**COL1A1 – Collagen alpha-1(I) chain preproprotein, Callithrix jacchus**

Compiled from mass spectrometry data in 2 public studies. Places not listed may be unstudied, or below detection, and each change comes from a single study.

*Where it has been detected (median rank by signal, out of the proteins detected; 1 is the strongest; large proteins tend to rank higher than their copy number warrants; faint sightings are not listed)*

  testis [#13 of 2500 (1 study)]
  testicular peritubular cells [#82 of 2200 (1 study)]

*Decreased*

  bleomycin (25 µg/ml, 24 h, analysed after 10 days) vs DMSO vehicle, in immortalized marmoset testicular peritubular cells (iMKTPC) in culture: 1.6-fold (n=4)